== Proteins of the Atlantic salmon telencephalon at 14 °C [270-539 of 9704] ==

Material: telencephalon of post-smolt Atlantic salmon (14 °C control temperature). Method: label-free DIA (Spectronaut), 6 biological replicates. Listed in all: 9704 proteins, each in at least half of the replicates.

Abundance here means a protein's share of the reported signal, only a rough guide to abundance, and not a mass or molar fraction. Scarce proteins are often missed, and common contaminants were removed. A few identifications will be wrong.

rps16 (40S ribosomal protein S16): 0.043%; sptan1 (Spectrin alpha chain, non-erythrocytic 1 isoform X1): 0.043%; ddx39b (RNA helicase): 0.043%; LOC106588021 (V-type proton ATPase subunit): 0.043%; LOC106577506 (Apolipoprotein Eb-like): 0.043%; LOC106587516 (hexokinase): 0.043%; NDUBA (NADH dehydrogenase [ubiquinone] 1 beta subcomplex subunit 10): 0.043%; LOC106584406 (Guanine nucleotide-binding protein subunit alpha-11-like isoform X1): 0.043%; LOC106563231 (Gelsolin): 0.043%; LOC106586369 (60 kDa heat shock protein, mitochondrial): 0.042%; pygma (Alpha-1,4 glucan phosphorylase): 0.042%; UCRI (Cytochrome b-c1 complex subunit Rieske, mitochondrial): 0.042%; ak5 (Adenylate kinase isoenzyme 5): 0.041%; LOC106577244 (Sidoreflexin): 0.041%; LOC106611459 (Alpha-1,4 glucan phosphorylase): 0.041%; LOC106584548 (Dihydrolipoyl dehydrogenase): 0.041%; LOC106579888 (Synapsin-1-like isoform X1): 0.041%; LOC106572983 (V-type proton ATPase subunit S1-like isoform X1): 0.041%.
LOC106585072 (Aminopeptidase W07G4.4): 0.041%; LOC106565329 (Calcium-dependent secretion activator 1-like isoform X1): 0.041%; LOC106567206 (small monomeric GTPase): 0.041%; LOC106567272 (Syntaxin-binding protein 1 isoform X1): 0.04%; LOC106582071 (Ras-related protein Rab-5A-like): 0.04%; LOC100136573 (Apolipoprotein A-I isoform X1): 0.04%; LOC106583096 (F-actin-capping protein subunit beta): 0.04%; LOC106576021 (Phosphate carrier protein, mitochondrial): 0.04%; G6PI (Glucose-6-phosphate isomerase): 0.04%; LOC106567588 (DNA-(apurinic or apyrimidinic site) lyase): 0.04%; LOC100380717 (Heat shock 70 kDa protein 4 isoform X1): 0.04%; LOC106572708 (Isocitrate dehydrogenase): 0.039%; LOC106564742 (Annexin): 0.039%; PSA4 (Proteasome subunit alpha type): 0.039%; TXD17 (Thioredoxin domain-containing protein 17): 0.039%; LOC106589908 (Annexin): 0.039%; LOC106608116 (Visinin-like protein 1): 0.039%; LOC106565229 (Keratin, type I cytoskeletal 18-like): 0.039%.
LOC106593394 (Polyadenylate-binding protein): 0.039%; gpm6a (Neuronal membrane glycoprotein M6-a): 0.038%; LOC106611176 (Proteasome subunit alpha type-6): 0.038%; dpyl5 (Dihydropyrimidinase-related protein 5 isoform X1): 0.038%; LOC106560589 (Histidine-rich glycoprotein-like): 0.038%; LOC106577599 (Rap1 GTPase-GDP dissociation stimulator 1-like isoform X1): 0.038%; LOC106581699 (Actin-related protein 3-like): 0.038%; LOC106587987 (Secernin-2-like): 0.038%; SFRS3 (Serine/arginine-rich splicing factor 3-like): 0.038%; LOC106566972 (Keratin, type I cytoskeletal 18-like isoform X1): 0.037%; LOC106572081 (Protein NDRG3-like isoform X1): 0.037%; GMFB (Glia maturation factor): 0.037%; LOC106586297 (Methyltransferase DDB_G0268948 isoform X1): 0.037%; LOC106566274 (Synapsin-2-like): 0.037%; bin1 (Myc box-dependent-interacting protein 1 isoform X1): 0.037%; LOC106586750 (Malic enzyme): 0.037%; LOC106603157 (Pyruvate carboxylase): 0.036%; LOC106611092 (Fumarate hydratase, mitochondrial): 0.036%.
REEP5 (Receptor expression-enhancing protein): 0.036%; LOC106572754 (serine--tRNA ligase): 0.036%; K6PP (ATP-dependent 6-phosphofructokinase): 0.036%; LOC106608059 (Spectrin beta chain): 0.036%; LOC106586211 (D-3-phosphoglycerate dehydrogenase): 0.036%; NSF (Vesicle-fusing ATPase): 0.036%; LOC106596517 (NADH-ubiquinone oxidoreductase 75 kDa subunit, mitochondrial-like): 0.036%; PRDX1 (Peroxiredoxin-1): 0.036%; LOC106565197 (Isocitrate dehydrogenase): 0.035%; uba1 (Ubiquitin-like modifier-activating enzyme 1): 0.035%; LOC106584644 (Microtubule-associated protein 1B-like isoform X1): 0.035%; LOC106595495 (Complement C3): 0.035%; LOC106604445 (Septin): 0.035%; LOC106605262 (Septin): 0.035%; LOC106565361 (phosphopyruvate hydratase): 0.035%; LOC106605402 (Uncharacterized protein LOC106605402): 0.035%; LOC106611412 (Bifunctional epoxide hydrolase 2-like isoform X1): 0.035%; LOC106575572 (Sodium/potassium-transporting ATPase subunit alpha): 0.035%.
HNRPM (Heterogeneous nuclear ribonucleoprotein M): 0.035%; LOC106586019 (CB1 cannabinoid receptor-interacting protein 1): 0.035%; LOC106583193 (Guanine nucleotide-binding protein G(I) subunit alpha-2-like): 0.035%; A9A1A (4-trimethylaminobutyraldehyde dehydrogenase): 0.034%; LOC106573751 (N-terminal EF-hand calcium-binding protein 2-like isoform X1): 0.034%; LOC106591291 (Deoxynucleoside triphosphate triphosphohydrolase SAMHD1): 0.034%; LOC106572481 (Ubiquitin-conjugating enzyme E2 variant 1 isoform X1): 0.034%; LOC106574403 (Neuronal membrane glycoprotein M6-b-like isoform X1): 0.034%; LOC106570083 (Heterogeneous nuclear ribonucleoprotein R-like isoform X2): 0.034%; psat1 (Phosphoserine aminotransferase): 0.034%; WDR1 (WD repeat-containing protein 1): 0.034%; LOC106590227 (Annexin): 0.034%; synj1 (phosphoinositide 5-phosphatase): 0.034%; LOC100380855 (Nicotinamide phosphoribosyltransferase): 0.034%; LOC106600872 (Microtubule-associated protein): 0.034%; DYL1 (Dynein light chain): 0.034%; LOC106600993 (Synaptic vesicle membrane protein VAT-1 homolog): 0.034%; psmc2 (26S protease regulatory subunit 7): 0.034%.
LOC106563741 (calcium/calmodulin-dependent protein kinase): 0.034%; RL23A (60S ribosomal protein L23a): 0.034%; LOC106612827 (T-complex protein 1 subunit zeta): 0.034%; LOC106580645 (Probable glutamate receptor): 0.034%; paca (Glucagon family neuropeptides isoform X1): 0.034%; yjefn3 (YjeF N-terminal domain-containing protein 3): 0.033%; ETFA (Electron transfer flavoprotein subunit alpha): 0.033%; cap1 (Adenylyl cyclase-associated protein 1 isoform X1): 0.033%; PPAC (Low molecular weight phosphotyrosine protein phosphatase): 0.033%; LOC106563059 (Beta-centractin-like): 0.033%; LOC106575390 (Guanine nucleotide-binding protein subunit alpha-11-like isoform X1): 0.033%; NDUAC (NADH dehydrogenase [ubiquinone] 1 alpha subcomplex subunit 12): 0.033%; LOC106560843 (Guanine nucleotide-binding protein G(O) subunit alpha isoform X2): 0.033%; LOC106596865 (3-hydroxyisobutyrate dehydrogenase): 0.032%; CX6A1 (Cytochrome c oxidase subunit): 0.032%; UB2V1 (Ubiquitin-conjugating enzyme E2 variant 1): 0.032%; RS9 (40S ribosomal protein S9): 0.032%; ncam1 (Neural cell adhesion molecule 1 isoform X1): 0.032%.
ran (GTP-binding nuclear protein Ran): 0.032%; LOC106612603 (Alpha-actinin-4 isoform X1): 0.032%; MYEF2 (Myelin expression factor 2): 0.032%; LOC106607126 (Heme-binding protein 1-like): 0.032%; LOC106566064 (Guanine nucleotide-binding protein G(I) subunit alpha-2 isoform X1): 0.032%; LOC106582975 (60S ribosomal protein L22-like isoform X1): 0.032%; CAZA1 (F-actin-capping protein subunit alpha): 0.032%; LOC106600714 (Mitogen-activated protein kinase): 0.032%; IPYR (inorganic diphosphatase): 0.031%; LOC106612802 (14-3-3 protein gamma-2-like): 0.031%; OLA1 (Obg-like ATPase 1): 0.031%; LOC106562908 (calcium/calmodulin-dependent protein kinase): 0.031%; LOC106578694 (Myosin regulatory light chain 2, smooth muscle isoform): 0.031%; LOC106584895 (Histone H2A): 0.031%; LOC106568532 (asparagine--tRNA ligase): 0.031%; PSB2 (Proteasome subunit beta): 0.031%; cct7 (T-complex protein 1 subunit eta): 0.031%; LOC106571588 (Heat shock protein HSP 90-alpha 1-like): 0.031%.
fkbp4 (peptidylprolyl isomerase): 0.031%; LOC106566115 (Rho GTPase-activating protein 40-like): 0.03%; LOC106570219 (KH domain-containing, RNA-binding, signal transduction-associated protein 3-like isoform X1): 0.03%; LOC106584782 (Mitochondrial glutamate carrier 1-like): 0.03%; LOC106568761 (UMP-CMP kinase): 0.03%; LOC106607032 (40S ribosomal protein SA): 0.03%; 1433F (14-3-3 protein eta): 0.03%; TCPD (T-complex protein 1 subunit delta): 0.03%; rpl12 (60S ribosomal protein L12): 0.03%; LOC106560919 (Protein NDRG4-like isoform X1): 0.03%; EF1G (Elongation factor 1-gamma): 0.03%; LOC106580436 (Septin): 0.03%; LOC106573080 (Dynamin-1-like protein isoform X1): 0.03%; AL7A1 (aldehyde dehydrogenase (NAD(+))): 0.03%; LOC106566777 (cAMP-dependent protein kinase type II-alpha regulatory subunit-like isoform X1): 0.03%; prs6a (26S protease regulatory subunit 6A isoform X1): 0.03%; LOC106573906 (Ras-related protein Rab-3): 0.03%; TCPE (T-complex protein 1 subunit epsilon): 0.03%.
DHSA (Succinate dehydrogenase [ubiquinone] flavoprotein subunit, mitochondrial): 0.03%; ARPC4 (Actin-related protein 2/3 complex subunit 4): 0.03%; psmc1 (26S protease regulatory subunit 4): 0.029%; LOC106579702 (Uncharacterized protein isoform X2): 0.029%; LOC106588176 (Protein S100): 0.029%; sncg (Gamma-synuclein): 0.029%; LOC106576545 (phosphopyruvate hydratase): 0.029%; MGLL (Monoglyceride lipase): 0.029%; LOC106590745 (Mitochondrial glutamate carrier 1-like): 0.029%; atp6v0a1 (V-type proton ATPase subunit a): 0.029%; pdcd6ip (Programmed cell death 6-interacting protein isoform X1): 0.029%; necp1 (Adaptin ear-binding coat-associated protein 1 isoform X1): 0.029%; LOC106561854 (60S ribosomal protein L4-B isoform X1): 0.029%; amph (Amphiphysin isoform X1): 0.029%; LOC106572602 (Tubulin alpha chain): 0.029%; LOC106566440 (peptidylprolyl isomerase): 0.029%; NDUV1 (NADH dehydrogenase [ubiquinone] flavoprotein 1, mitochondrial): 0.029%; hsp10 (Heat shock protein 10 isoform X1): 0.029%.
LOC106612186 (Rho guanine nucleotide exchange factor 9): 0.029%; LOC106583348 (Citrate synthase): 0.029%; LOC106611643 (Annexin): 0.029%; PRS10 (26S protease regulatory subunit S10B): 0.029%; LOC106598797 (Profilin): 0.029%; LOC106610326 (Purine nucleoside phosphorylase): 0.029%; LOC106595599 (Proteasome subunit alpha type): 0.029%; LOC106579880 (Dihydropyrimidinase-related protein 2-like): 0.029%; cor1c (Coronin): 0.029%; ubim (Ubiquitin-like protein FUBI isoform X1): 0.028%; LOC106606732 (Cytochrome b-c1 complex subunit 2, mitochondrial-like): 0.028%; LOC106572957 (Transketolase-like): 0.028%; LOC106612300 (ES1 protein homolog, mitochondrial-like): 0.028%; RLA0 (60S acidic ribosomal protein P0): 0.028%; LOC106575324 (Radixin-like isoform X1): 0.028%; LOC106567641 (Heat shock cognate 70 kDa protein-like): 0.028%; GABT (4-aminobutyrate aminotransferase, mitochondrial): 0.028%; LOC106602804 (40S ribosomal protein S6): 0.028%.
LOC106591438 (14-3-3 protein beta/alpha-A-like): 0.028%; NT5D1 (5-nucleotidase domain-containing protein 1): 0.028%; LOC106603161 (4F2 cell-surface antigen heavy chain-like): 0.028%; ATPK (ATP synthase subunit f, mitochondrial): 0.028%; alb1 (Albumin 1): 0.028%; LOC106610576 (Thioredoxin): 0.028%; LOC106570460 (Collagen alpha-2(I) chain isoform X1): 0.028%; LOC106572756 (Keratin, type I cytoskeletal 18): 0.028%; LOC100136520 (Synapsin-2 isoform X1): 0.027%; LOC106580202 (oxoglutarate dehydrogenase (succinyl-transferring)): 0.027%; LOC106570163 (Vesicle-associated membrane protein 2-like): 0.027%; NDUAA (NADH dehydrogenase [ubiquinone] 1 alpha subcomplex subunit 10, mitochondrial): 0.027%; LOC106566189 (Keratin, type II cytoskeletal 8-like isoform X1): 0.027%; LOC106603640 (Neural cell adhesion molecule 1-like isoform X1): 0.027%; LOC106606543 (Coagulation factor X-like): 0.027%; LOC106567879 (Guanine nucleotide-binding protein G(I)/G(S)/G(T) subunit beta-2-like): 0.027%; LOC106596444 (Adenylate kinase isoenzyme 1-like): 0.027%; LOC106592377 (Carboxypeptidase E): 0.027%.
LOC106578751 (Platelet-activating factor acetylhydrolase IB subunit gamma-like isoform X1): 0.027%; LOC106566372 (glutathione transferase): 0.027%; LOC106601552 (Branched-chain-amino-acid aminotransferase): 0.027%; M2OM (Mitochondrial 2-oxoglutarate/malate carrier protein): 0.027%; LOC106565997 (Guanine nucleotide-binding protein G(I)/G(S)/G(T) subunit beta-1-like): 0.027%; LOC106571543 (Hydroxymethylglutaryl-CoA synthase): 0.027%; LOC106607249 (LIM and SH3 domain protein 1): 0.027%; LOC106587025 (oxoglutarate dehydrogenase (succinyl-transferring)): 0.027%; LOC106565103 (Calcium-transporting ATPase): 0.027%; LOC100196502 (Cytoplasmic FMR1-interacting protein): 0.027%; LOC106564925 (Neuronal pentraxin-1-like): 0.027%; SCG2 (Secretogranin-2): 0.027%; LOC100380864 (KH domain-containing, RNA-binding, signal transduction-associated protein 1 isoform X1): 0.027%; RL10 (60S ribosomal protein L10): 0.027%; LOC106600852 (Collagen alpha-1(I) chain-like): 0.026%; add2 (Beta-adducin isoform X1): 0.026%; LOC106612693 (Echinoderm microtubule-associated protein-like 2 isoform X1): 0.026%; LOC106577544 (Serine/threonine-protein phosphatase): 0.026%.
IMDH1 (Inosine-5'-monophosphate dehydrogenase): 0.026%; LOC106609905 (Calcium-transporting ATPase): 0.026%; LOC106573070 (Phosphate carrier protein, mitochondrial): 0.026%; LOC106591329 (Aspartate aminotransferase): 0.026%; LOC106567833 (Platelet-activating factor acetylhydrolase IB subunit beta-like isoform X1): 0.026%; LOC106601016 (2',3'-cyclic-nucleotide 3'-phosphodiesterase): 0.026%; RS4 (40S ribosomal protein S4): 0.026%; LOC106595987 (V-type proton ATPase subunit H-like): 0.026%; LOC106569494 (Calcium-binding mitochondrial carrier protein Aralar1-like): 0.026%; LOC106581810 (Synaptic vesicle glycoprotein 2A-like isoform X1): 0.026%; LOC106608112 (Alpha-1-antitrypsin homolog): 0.026%; AATC (Aspartate aminotransferase): 0.026%; LOC106563153 (Calcium-transporting ATPase): 0.026%; PSDE (26S proteasome non-ATPase regulatory subunit 14): 0.026%; LOC106571672 (Eukaryotic translation initiation factor 2 subunit 1): 0.026%; LOC106579096 (26S protease regulatory subunit 8): 0.026%; RL7A (60S ribosomal protein L7a): 0.026%; LOC106571564 (Tropomyosin beta chain isoform X2): 0.026%.
LOC106563938 (Serine/arginine-rich splicing factor 1B-like): 0.026%; NDUB3 (NADH dehydrogenase [ubiquinone] 1 beta subcomplex subunit 3): 0.025%; p4hb (Protein disulfide-isomerase): 0.025%; VISL1 (Visinin-like protein 1): 0.025%; LOC106587673 (Unconventional myosin-Va-like): 0.025%; LOC106597294 (Collagen alpha-1(VI) chain-like): 0.025%; PRS6B (26S protease regulatory subunit 6B): 0.025%; LOC106584973 (AP complex subunit beta): 0.025%; LOC100380730 (UDP-N-acetylglucosamine--peptide N-acetylglucosaminyltransferase 110 kDa subunit): 0.025%; dync1h1 (Cytoplasmic dynein 1 heavy chain 1 isoform X2): 0.025%; LOC106583398 (Uncharacterized protein LOC106583398 isoform X1): 0.025%; LOC106567875 (Sodium/potassium-transporting ATPase subunit beta): 0.025%; psmf1 (Proteasome inhibitor PI31 subunit): 0.025%; LOC106575215 (glutaminase): 0.025%; LOC106582927 (Dolichyl-diphosphooligosaccharide--protein glycosyltransferase subunit 1): 0.025%; SH3L3 (SH3 domain-binding glutamic acid-rich-like protein 3): 0.025%; LOC106563285 (Ras-related protein Rab-14): 0.024%; LOC106562260 (Calretinin): 0.024%.
LOC106609764 (Nucleosome assembly protein 1-like 1-A isoform X1): 0.024%; SODM (Superoxide dismutase): 0.024%; me2 (Malic enzyme): 0.024%; LOC106612607 (Heterogeneous nuclear ribonucleoprotein L-like isoform X1): 0.024%; LOC106587182 (60S ribosomal protein L13): 0.024%; APOA1 (Apolipoprotein A-I): 0.024%; LOC106601015 (ATP-citrate synthase): 0.024%; LOC106561857 (Annexin): 0.024%; gars (Glycine--tRNA ligase): 0.024%; LOC106568455 (Alpha-adducin-like isoform X1): 0.024%; LOC100380727 (Transketolase-like protein 2): 0.024%; LOC106605072 (Myelin basic protein): 0.024%; rask (GTPase KRas isoform X1): 0.024%; LOC106590529 (Lipocalin-like): 0.024%; LOC106574437 (Glycerol-3-phosphate dehydrogenase): 0.024%; LOC106586788 (Amine oxidase): 0.024%; LOC106562504 (proton-translocating NAD(P)(+) transhydrogenase): 0.024%; LOC106568867 (Protein phosphatase 1 regulatory subunit 7): 0.024%.